## LOC101252946 Large ribosomal subunit protein uL6 N-terminal domain-containing protein, Solanum lycopersicum

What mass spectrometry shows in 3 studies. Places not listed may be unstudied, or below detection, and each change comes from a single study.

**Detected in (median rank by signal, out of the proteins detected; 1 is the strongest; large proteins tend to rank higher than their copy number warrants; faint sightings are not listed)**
- stamen: #190 of 2100 (1 study)
- leaf: #260 of 2100 (1 study)

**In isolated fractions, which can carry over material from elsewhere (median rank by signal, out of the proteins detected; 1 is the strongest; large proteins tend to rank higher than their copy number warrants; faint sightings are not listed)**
- phloem exudate: #270 of 1900 (1 study)